Dnajc12 (DnaJ homolog subfamily C member 12), Rattus norvegicus

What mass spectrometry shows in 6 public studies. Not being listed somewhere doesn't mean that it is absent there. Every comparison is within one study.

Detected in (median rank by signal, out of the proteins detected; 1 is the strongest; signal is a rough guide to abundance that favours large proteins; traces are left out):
spinal cord: rank 1700 of 7100 (1 study)
kidney: rank 2800 of 7600 (2 studies)
liver: rank 3200 of 4600 (3 studies, 1500 to 3600)

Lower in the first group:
thapsigargin 200 nM (16 h) vs untreated — rat INS-1E insulinoma cells — 1.8-fold (n=2)
thapsigargin 200 nM (24 h) vs untreated — rat INS-1E insulinoma cells — 2.1-fold (n=2)